== Glutamine--tRNA ligase (glnS), Bordetella pertussis ==

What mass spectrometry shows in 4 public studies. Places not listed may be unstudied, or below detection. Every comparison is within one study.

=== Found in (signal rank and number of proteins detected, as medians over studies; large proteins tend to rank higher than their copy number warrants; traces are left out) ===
  cultured cells | no. 450 of 1500 (4 studies, 310 to 680)

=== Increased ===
  Bordetella pertussis Tohama I cultured in Steiner-Scholte medium | hfq deletion vs wild type, both in iron-depleted medium | 1.5-fold (n=4)
  Bordetella pertussis Tohama I cultured in Steiner-Scholte medium | iron-depleted vs iron-replete medium, hfq mutant | 1.6-fold (n=4)

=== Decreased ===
  Bordetella pertussis Tohama I bacterial cells grown in Stainer-Scholte medium | JN1 rplN 5'-UTR mutant vs wild type | 1.7-fold (n=3)